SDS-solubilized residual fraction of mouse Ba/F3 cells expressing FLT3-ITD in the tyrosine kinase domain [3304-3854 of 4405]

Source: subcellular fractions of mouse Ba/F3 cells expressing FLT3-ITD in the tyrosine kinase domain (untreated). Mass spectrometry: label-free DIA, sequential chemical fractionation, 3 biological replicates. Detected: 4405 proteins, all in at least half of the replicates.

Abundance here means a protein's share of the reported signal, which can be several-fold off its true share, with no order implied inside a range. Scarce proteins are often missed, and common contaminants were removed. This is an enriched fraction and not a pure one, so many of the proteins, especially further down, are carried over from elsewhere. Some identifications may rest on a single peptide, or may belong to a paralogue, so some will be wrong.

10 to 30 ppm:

| gene | known location |
| --- | --- |
| Acad12 |  |
| Acap2 | endosome membrane and cell membrane |
| Acd | nucleus and chromosome |
| Actr6 | cytoplasm and cytoskeleton |
| Adam17 | cell membrane and secreted |
| Adam8 | membrane |
| Adk | nucleus and cytoplasm |
| Adnp2 | nucleus |
| Aff1 | nucleus |
| Aff3 | nucleus |
| Aff4 | nucleus and chromosome |
| Ahdc1 | nucleus and chromosome |
| Aim2 | cytoplasm and inflammasome |
| Akap9 | Golgi and cytoplasm |
| Anapc1 |  |
| Anapc2 |  |
| Anapc4 | nucleus |
| Anapc5 | nucleus and cytoplasm |
| Ankrd11 | nucleus |
| Aplf | nucleus and chromosome |
| Arf4 | Golgi and membrane |
| Arfrp1 | Golgi |
| Arhgap10 | cytoplasm and perinuclear region |
| Arhgap30 | cytoplasmic vesicle |
| Arhgef6 | cell projection and lamellipodium |
| Arhgef7 | cell junction and focal adhesion |
| Arl2 | mitochondrion and cytoplasm |
| Armc8 | nucleus and cytoplasm |
| Arsb | lysosome and cell surface |
| Asxl1 | nucleus |
| Atf7 | nucleus and nucleoplasm |
| Atf7ip | nucleus |
| Atn1 | cytoplasm and perinuclear region |
| Atp23 |  |
| Atp5pf | mitochondrion |
| Atp6ap1 | endoplasmic reticulum and cytoplasmic vesicle |
| Atp6ap2 | endoplasmic reticulum and lysosome |
| Atxn7l3 | nucleus |
| Aurkaip1 | mitochondrion and nucleus |
| B3gat3 | Golgi |
| B4galt1 | Golgi and cell membrane |
| Babam2 | cytoplasm and nucleus |
| Baiap2 | cytoplasm and membrane |
| Bard1 | nucleus and cytoplasm |
| Bbc3 | mitochondrion |
| Bcat2 | mitochondrion |
| Bend3 | nucleus and nucleolus |
| Blm | nucleus |
| Blvrb | cytoplasm |
| Bmi1 | nucleus and cytoplasm |
| Brd9 | nucleus |
| Bst2 | Golgi and cell membrane |
| Cab39 | cytoplasm |
| Cab39l |  |
| Cabin1 |  |
| Camk2g | sarcoplasmic reticulum membrane |
| Camlg | endoplasmic reticulum |
| Cant1 | endoplasmic reticulum and Golgi |
| Casp7 | cytoplasm and cytosol |
| Cbx6 | nucleus and chromosome |
| Cc2d1b | nucleus |
| Ccdc88b | membrane and cytoplasm |
| Ccdc93 | early endosome |
| Ccnh | nucleus |
| Ccnt2 | cytoplasm and perinuclear region |
| Cdc20 | cytoplasm and cytoskeleton |
| Cdc23 |  |
| Cdc45 | nucleus |
| Cdipt | endoplasmic reticulum and cell membrane |
| Cdk10 | cytoplasm and cytoskeleton |
| Cdk17 |  |
| Cdk5rap1 | mitochondrion |
| Cenpe | cytoplasm and cytoskeleton |
| Cenph | nucleus and chromosome |
| Cenpi | nucleus and chromosome |
| Cep170 | cytoplasm and cytoskeleton |
| Cep85 | cytoplasm and cytoskeleton |
| Cers6 | endoplasmic reticulum |
| Cfp | secreted |
| Chchd1 | mitochondrion and nucleus |
| Chid1 | secreted and lysosome |
| Chmp1b1 | cytoplasm and cytosol |
| Chmp1b2 | cytoplasm and cytosol |
| Chmp2b | cytoplasm and cytosol |
| Chmp3 | cytoplasm and cytosol |
| Ciao2a | cytoplasm |
| Ckap2l | cytoplasm and cytoskeleton |
| Cks2 |  |
| Clp1 | nucleus |
| Clspn | nucleus |
| Cmtr1 | nucleus |
| Cnep1r1 | nucleus and cytoplasm |
| Cnpy3 | endoplasmic reticulum |
| Coa5 |  |
| Cops3 | cytoplasm and nucleus |
| Cops6 | cytoplasm and nucleus |
| Coq4 | mitochondrion |
| Cox16 | mitochondrion |
| Cpd | cell membrane |
| Cript | cytoplasm and synapse |
| Cstb | cytoplasm |
| Cuedc2 | cytoplasm and nucleus |
| Cul4a |  |
| Cwc22 | nucleus |
| Cwf19l2 |  |
| Cyb561d2 | endoplasmic reticulum and cytoplasmic vesicle membrane |
| Cyfip2 | cytoplasm and nucleus |
| D11Wsu47e |  |
| Daxx | cytoplasm and nucleus |
| Dcps | cytoplasm and nucleus |
| Dedd | cytoplasm and nucleus |
| Dennd4c | cytoplasmic vesicle membrane and cell membrane |
| Dera | cytoplasm and cytoplasmic granule |
| Dhrs13 | secreted |
| Dhx29 | cytoplasm |
| Dhx30 | cytoplasm and mitochondrion |
| Diaph2 |  |
| Dipk2a | Golgi and cytoplasmic vesicle |
| Dnajc16 | endoplasmic reticulum |
| Dnajc6 | cytoplasmic vesicle and clathrin-coated vesicle |
| Dnajc7 | cytoplasm and nucleus |
| Dnm3 | cytoplasm and cytoskeleton |
| Dock5 | cytoplasm and cell membrane |
| Dpf3 | nucleus |
| Dpm3 | endoplasmic reticulum |
| Dpy19l1 | endoplasmic reticulum |
| Dus3l |  |
| Eif4e2 | cytoplasm and p-body |
| Elf4 | nucleus and pml body |
| Elmo2 | cytoplasm and cytosol |
| Elof1 | nucleus and chromosome |
| Eml3 | cytoplasm and cytoskeleton |
| Emp3 | membrane |
| Engase | cytoplasm and cytosol |
| Ep300 | cytoplasm and nucleus |
| Epb41l2 | cytoplasm and cytoskeleton |
| Epc1 | nucleus and cytoplasm |
| Epdr1 | lysosome and secreted |
| Erbin | cell junction and hemidesmosome |
| Ercc1 | nucleus |
| Ercc4 | nucleus and chromosome |
| Ern1 | endoplasmic reticulum |
| Exoc1 | midbody and midbody ring |
| Exoc2 | midbody and midbody ring |
| Ext2 | Golgi and endoplasmic reticulum |
| Extl2 | endoplasmic reticulum |
| Ezh1 | nucleus |
| F10 | secreted |
| Faf1 | nucleus |
| Fam76a |  |
| Fdx1 | mitochondrion |
| Fhl3 | nucleus and cytoplasm |
| Flt3 | membrane and endoplasmic reticulum |
| Flywch1 | nucleus and chromosome |
| Fn1 | secreted and extracellular space |
| Fv1 |  |
| Galnt6 | Golgi |
| Gatd3a |  |
| Gba |  |
| Gcnt1 | Golgi |
| Gcsh | mitochondrion |
| Ggct |  |
| Ggcx | endoplasmic reticulum |
| Gigyf1 |  |
| Gimap1 | endoplasmic reticulum and Golgi |
| Ginm1 | membrane |
| Gins1 | nucleus and chromosome |
| Gins2 | nucleus and chromosome |
| Git1 | cytoplasm and presynapse |
| Git2 |  |
| Glb1 | lysosome |
| Glrx2 | mitochondrion and nucleus |
| Gmpr2 |  |
| Gng2 | cell membrane |
| Golga1 | Golgi and cytoplasmic vesicle |
| Golga5 | Golgi |
| Gon4l | nucleus |
| Gorasp1 | Golgi |
| Gpalpp1 |  |
| Gpatch1 |  |
| Gpatch8 |  |
| Gpd1l | cytoplasm |
| Gpr89a |  |
| Gpx1 | cytoplasm and mitochondrion |
| Gpx4 | mitochondrion and cytoplasm |
| Gramd4 | mitochondrion and endoplasmic reticulum |
| Gsk3a |  |
| Gtf2h3 | nucleus |
| Gtse1 | cytoplasm and cytoskeleton |
| Haspin | nucleus and chromosome |
| Haus5 | cytoplasm and cytoskeleton |
| Hdac3 | nucleus and chromosome |
| Hexim1 | nucleus and cytoplasm |
| Hirip3 | nucleus |
| Hjurp | nucleus and nucleolus |
| Hltf | cytoplasm and nucleus |
| Hmbox1 | nucleus and cytoplasm |
| Hmg20b | nucleus and chromosome |
| Hmgcl | mitochondrion and peroxisome |
| Hsbp1 | nucleus |
| Hypk | nucleus and cytoplasm |
| Id1 | cytoplasm and nucleus |
| Idh1 | cytoplasm and cytosol |
| Idi1 | peroxisome |
| Ikbip | endoplasmic reticulum |
| Il16 | secreted and cytoplasm |
| Ino80 | cytoplasm and nucleus |
| Ino80b | nucleus and nucleolus |
| Ino80d | nucleus |
| Iqgap2 |  |
| Isoc1 |  |
| Itgal | cell membrane |
| Itgb3bp | nucleus and chromosome |
| Itgb5 | cell membrane |
| Itprid2 | cytoplasm |
| Jpt1 | nucleus and cytoplasm |
| Kansl2 | nucleus and mitochondrion |
| Kat2a | nucleus and chromosome |
| Kat5 | nucleus and chromosome |
| Kat6b | nucleus |
| Kdm1b | nucleus and chromosome |
| Kdm5c | nucleus |
| Klf13 | nucleus |
| Kmt2b | nucleus |
| Kmt2c | nucleus |
| Kmt5b | nucleus and chromosome |
| Knl1 | nucleus and chromosome |
| L3mbtl2 | nucleus |
| Lamtor2 | late endosome membrane and lysosome |
| Leng1 |  |
| Limk2 | cytoplasm and cytoskeleton |
| Lpcat1 | endoplasmic reticulum and Golgi |
| Lrrc8c | cell membrane and endoplasmic reticulum |
| Lrrfip1 | nucleus and cytoplasm |
| Lsm10 | nucleus |
| Lst1 | membrane |
| Lyn | cell membrane and nucleus |
| Lypla1 | cytoplasm and cell membrane |
| Maco1 | rough endoplasmic reticulum membrane and nucleus |
| Malsu1 | mitochondrion |
| Manba | lysosome |
| Map1s | nucleus and cytoplasm |
| Map3k20 | cytoplasm and nucleus |
| Mar-05 |  |
| Mbtd1 | nucleus and chromosome |
| Mcfd2 | endoplasmic reticulum and Golgi |
| Mcm10 | nucleus |
| Mcrs1 | nucleus and nucleolus |
| Mdm1 | nucleus and cytoplasm |
| Med18 | nucleus |
| Med22 | nucleus |
| Med26 | nucleus |
| Med7 | nucleus |
| Memo1 |  |
| Mgmt | nucleus |
| Mgst1 | endoplasmic reticulum and mitochondrion |
| Mier1 | nucleus |
| Mios | lysosome |
| Mlh1 | nucleus and chromosome |
| Mnt | nucleus |
| Mocs1 |  |
| Mov10 | cytoplasm and p-body |
| Mpc2 | mitochondrion |
| Mpg | cytoplasm and mitochondrion |
| Mphosph8 | nucleus and chromosome |
| Mpnd |  |
| Mpst | cytoplasm and mitochondrion |
| Mrm3 | mitochondrion |
| Mrpl27 | mitochondrion |
| Mrpl3 | mitochondrion |
| Mrpl30 | mitochondrion |
| Mrpl42 | mitochondrion |
| Mrpl44 | mitochondrion |
| Mrpl47 | mitochondrion |
| Mrpl54 | mitochondrion |
| Mrps12 | mitochondrion |
| Mrps14 | mitochondrion |
| Mrps24 | mitochondrion |
| Msl3 | nucleus |
| Msra | mitochondrion and cytoplasm |
| Mtmr3 | cytoplasm and cytosol |
| Mtnd1 | mitochondrion |
| Mtnd3 |  |
| Myb | nucleus |
| Mybl2 | nucleus |
| Myc | nucleus and nucleoplasm |
| Myd88 | cytoplasm and nucleus |
| Nabp1 | nucleus |
| Nabp2 | nucleus |
| Naglu |  |
| Nagpa | Golgi |
| Nampt | nucleus and cytoplasm |
| Naxd | mitochondrion |
| Ncoa4 | cytoplasmic vesicle and autophagosome |
| Ndc80 | nucleus and chromosome |
| Nde1 | cytoplasm and cytoskeleton |
| Ndufa3 | mitochondrion |
| Ndufaf2 | mitochondrion |
| Ndufaf7 | mitochondrion |
| Nepro | nucleus and nucleolus |
| Nf1 | nucleus and nucleolus |
| Nfic | nucleus |
| Nfxl1 |  |
| Nktr | cell membrane |
| Nmnat1 | nucleus and cytoplasm |
| Nmnat3 | mitochondrion |
| Nsrp1 | nucleus |
| Nsun4 |  |
| Nt5c2 | cytoplasm and cytosol |
| Nt5c3b | cytoplasm |
| Nudt18 |  |
| Nuf2 | nucleus and chromosome |
| Ogg1 | nucleus and nucleoplasm |
| Orc6 | nucleus |
| Pag1 | cell membrane |
| Papolg | nucleus |
| Pbk |  |
| Pbxip1 | cytoplasm and cytoskeleton |
| Pcbd2 |  |
| Pcgf6 | nucleus |
| Pdlim2 | cytoplasm and cytoskeleton |
| Pdp2 | mitochondrion |
| Pdrg1 | cytoplasm |
| Pecr | peroxisome |
| Pex10 | peroxisome |
| Pex5 | cytoplasm and cytosol |
| Phc1 | nucleus |
| Phf20 | nucleus |
| Phf23 | nucleus and cytoplasm |
| Pip4p2 | late endosome membrane and lysosome |
| Pkn1 | cytoplasm and nucleus |
| Plekha2 | cytoplasm and cell membrane |
| Pnisr | nucleus |
| Pold2 | nucleus |
| Polr3f | nucleus |
| Pop5 | nucleus and nucleolus |
| Pop7 | nucleus and nucleolus |
| Ppp2cb | cytoplasm and nucleus |
| Ppp2r2a |  |
| Ppp2r5d |  |
| Ppp6r2 | cytoplasm |
| Prdm2 |  |
| Prkcd | cytoplasm and perinuclear region |
| Prr12 | nucleus and postsynaptic density |
| Prss57 | cytoplasmic granule lumen and secreted |
| Psmc3ip | nucleus |
| Ptdss2 | endoplasmic reticulum and membrane |
| Ptges2 | Golgi and nucleus |
| Ptk2b | cytoplasm and perinuclear region |
| Ptpn12 | cytoplasm and cell junction |
| Ptpn18 | nucleus and cytoplasm |
| Ptpre | cell membrane and cytoplasm |
| Qars |  |
| Rab11fip1 | recycling endosome and cytoplasmic vesicle |
| Rab24 | cytoplasm and cytosol |
| Rab5if | endoplasmic reticulum and mitochondrion |
| Rad23a | nucleus |
| Ralgapb |  |
| Ranbp10 | cytoplasm and nucleus |
| Ranbp3 | cytoplasm and nucleus |
| Rapgef6 |  |
| Rasa3 |  |
| Rasal3 | cytoplasm and cell cortex |
| Rasgrp2 | cytoplasm and cytosol |
| Rassf1 | cytoplasm and cytoskeleton |
| Rb1 | nucleus and cytoplasm |
| Rbm45 | cytoplasm and nucleus |
| Rbm47 | nucleus and cytoplasm |
| Rbm4b | nucleus and nucleolus |
| Rcc1l | mitochondrion |
| Reep4 | endoplasmic reticulum |
| Retsat | endoplasmic reticulum |
| Riok1 | cytoplasm and cytosol |
| Rlf |  |
| Rnf169 | chromosome and nucleus |
| Rnf6 | nucleus and cytoplasm |
| Rp2 | cell membrane and cell projection |
| Rpp14 | nucleus and nucleolus |
| Rsl24d1 | nucleus and nucleolus |
| Rsrc2 |  |
| Runx2 | nucleus and cytoplasm |
| Rwdd1 |  |
| Rxrb | nucleus and cytoplasm |
| S100pbp | nucleus |
| Sapcd2 | cytoplasm and nucleus |
| Saraf | endoplasmic reticulum |
| Sars2 | mitochondrion |
| Scmh1 | nucleus |
| Sdcbp | cell junction and focal adhesion |
| Sec23a | cytoplasmic vesicle and copii-coated vesicle membrane |
| Sec31a | cytoplasm and cytoplasmic vesicle |
| Senp6 | nucleus |
| Sephs1 | cell membrane and nucleus |
| Serf2 |  |
| Sfn | cytoplasm and nucleus |
| Sgf29 | nucleus |
| Sgo1 | nucleus and chromosome |
| Shoc2 | cytoplasm and nucleus |
| Sin3b | nucleus |
| Sirt2 | nucleus and cytoplasm |
| Sirt6 | nucleus and chromosome |
| Sla2 | cytoplasm and cell membrane |
| Slain2 | cytoplasm and cytoskeleton |
| Slbp | cytoplasm and nucleus |
| Slc1a5 | cell membrane and melanosome |
| Slc30a7 | Golgi and cytoplasmic vesicle |
| Slc37a4 |  |
| Slc7a1 | cell membrane |
| Slirp | mitochondrion and nucleus |
| Slmap | cell membrane and sarcolemma |
| Smarcad1 | nucleus and chromosome |
| Snapc4 | nucleus |
| Snrnp35 | nucleus |
| Sntb2 | membrane and cytoplasmic vesicle |
| Snx8 | early endosome membrane |
| Sp3 | nucleus and pml body |
| Spag7 | nucleus |
| Ssbp3 | nucleus |
| Ssu72 | nucleus and cytoplasm |
| Stam2 | cytoplasm and early endosome membrane |
| Stat6 | cytoplasm and nucleus |
| Steap3 | endosome membrane |
| Stk4 | cytoplasm and nucleus |
| Stx18 | endoplasmic reticulum and Golgi |
| Stx6 | Golgi and recycling endosome membrane |
| Supt3 |  |
| Synj2bp | mitochondrion and cytoplasm |
| Syvn1 | endoplasmic reticulum |
| Taco1 | mitochondrion |
| Taf1 | nucleus |
| Taf5l | nucleus |
| Tbp | nucleus |
| Tceanc2 | nucleus |
| Tdp1 | nucleus and cytoplasm |
| Tdrd3 | cytoplasm and nucleus |
| Tent2 | cytoplasm and nucleus |
| Terf1 | nucleus and chromosome |
| Tes | cytoplasm and cell junction |
| Tex264 | endoplasmic reticulum and cytoplasmic vesicle |
| Tfap4 |  |
| Tfb2m | mitochondrion |
| Tfdp1 | nucleus and cytoplasm |
| Tfpt | nucleus |
| Tgs1 | cytoplasm and nucleus |
| Tinf2 | nucleus and chromosome |
| Tmbim6 | endoplasmic reticulum |
| Tmc5 | membrane |
| Tmem131 | membrane |
| Tmem186 | mitochondrion |
| Tmem245 | membrane |
| Tmem263 | membrane |
| Tmem59 | late endosome membrane and lysosome |
| Tmtc3 | membrane and endoplasmic reticulum |
| Tomm34 | cytoplasm and mitochondrion |
| Top3b |  |
| Tpd52 |  |
| Trerf1 | nucleus |
| Trim24 | nucleus and cytoplasm |
| Ttc1 |  |
| Ttc13 |  |
| Ttc14 |  |
| Ttc37 |  |
| Ttf2 | cytoplasm and nucleus |
| Tubgcp3 | cytoplasm and cytoskeleton |
| Tusc3 | endoplasmic reticulum |
| Txnrd1 | cytoplasm |
| Tyw1 |  |
| Ubfd1 |  |
| Ugp2 | cytoplasm |
| Upf3b |  |
| Uri1 | nucleus and cytoplasm |
| Usp34 |  |
| Usp42 |  |
| Usp47 | cytoplasm |
| Usp48 | cytoplasm and nucleus |
| Utp14b | nucleus and nucleolus |
| Vps18 | late endosome membrane and lysosome |
| Vps45 | Golgi and endosome membrane |
| Washc4 | early endosome |
| Wrnip1 | nucleus and cytoplasm |
| Wwox | cytoplasm and nucleus |
| Wwp2 | nucleus |
| Xpc | nucleus and chromosome |
| Xylt1 | Golgi |
| Yaf2 | nucleus |
| Zbtb11 | nucleus and nucleolus |
| Zc3h10 | nucleus |
| Zc3h7a |  |
| Zeb1 | nucleus |
| Zfp362 |  |
| Zfp644 |  |
| Zfp654 |  |
| Zfyve27 | recycling endosome membrane and endoplasmic reticulum |
| Zhx2 | nucleus |
| Zkscan3 | nucleus and cytoplasm |
| Zmat3 | nucleus and nucleolus |
| Zmym2 | nucleus |
| Zmym5 | nucleus |
| Znf319 | nucleus |
| Znf48 | nucleus |
| Znf800 | nucleus |
| Zranb3 | nucleus and chromosome |

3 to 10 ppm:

| symbol | known location |
| --- | --- |
| Acbd5 | peroxisome |
| Akap8l | nucleus and pml body |
| Alg1 | endoplasmic reticulum |
| Angptl2 | secreted |
| AW551984 |  |
| Bphl | mitochondrion |
| Commd7 | cytoplasmic vesicle |
| Dcp2 | cytoplasm and p-body |
| Dgcr8 | nucleus and nucleolus |
| Dhx34 |  |
| E2f6 | nucleus |
| Erlec1 | endoplasmic reticulum |
| Fam3a | secreted |
| Ggt7 | membrane |
| Gpat4 | endoplasmic reticulum |
| Gtpbp6 |  |
| Gzf1 | nucleus and cytoplasm |
| Haus4 | cytoplasm and cytoskeleton |
| Hspbp1 |  |
| Inf2 | cytoplasm and perinuclear region |
| Itgb3 | cell membrane and cell projection |
| Kmt5a | nucleus and chromosome |
| Mgme1 | mitochondrion |
| Mtif3 | mitochondrion |
| Ngrn | nucleus and secreted |
| Nubp2 | nucleus and cytoplasm |
| P2rx1 | cell membrane |
| Pcbp4 | cytoplasm |
| Pex1 | cytoplasm and cytosol |
| Pfkfb3 |  |
| Pik3r4 | late endosome and cytoplasmic vesicle |
| Prkaca | cytoplasm and cell membrane |
| Psmb9 |  |
| Pxk | cytoplasm and cell membrane |
| Pyroxd2 | mitochondrion |
| Rab3gap2 | cytoplasm and endoplasmic reticulum |
| Rfxap | nucleus |
| Rnf220 | cytoplasm and nucleus |
| Sfmbt2 | nucleus |
| Sgta | cytoplasm and nucleus |
| Slx4ip |  |
| Smarcal1 | nucleus |
| Smim26 |  |
| Tab1 | cytoplasm and cytosol |
| Washc1 | early endosome membrane and recycling endosome membrane |
| Wdr26 | cytoplasm and nucleus |
| Zfp646 |  |
| Zscan26 | nucleus |
| Zyx | cytoplasm and cytoskeleton |